Trypanosoma cruzi C4B63_281g8 Translation initiation factor eIF2B subunit delta [A0A2V2UIM4]

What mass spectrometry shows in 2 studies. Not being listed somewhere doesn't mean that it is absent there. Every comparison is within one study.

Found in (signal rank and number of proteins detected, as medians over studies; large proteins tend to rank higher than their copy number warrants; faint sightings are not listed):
- trypomastigotes	no. 1400 of 2300 (1 study)
- cultured cells	no. 1800 of 3200 (1 study)

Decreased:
- metacyclic trypomastigotes vs epimastigotes, in Trypanosoma cruzi Sylvio X10 metacyclic trypomastigotes purified from culture vs Trypanosoma cruzi Sylvio X10 epimastigotes from axenic culture: 1.5-fold (n=4)
- amastigotes vs epimastigotes, in Trypanosoma cruzi Sylvio X10 amastigotes purified from infected H9-C2 cardiomyocyte cultures vs Trypanosoma cruzi Sylvio X10 epimastigotes from axenic culture: 2.3-fold (n=4)
- cell-derived trypomastigotes vs epimastigotes, in Trypanosoma cruzi Sylvio X10 cell culture-derived trypomastigotes from infected H9-C2 cardiomyocyte cultures vs Trypanosoma cruzi Sylvio X10 epimastigotes from axenic culture: 1.9-fold (n=4)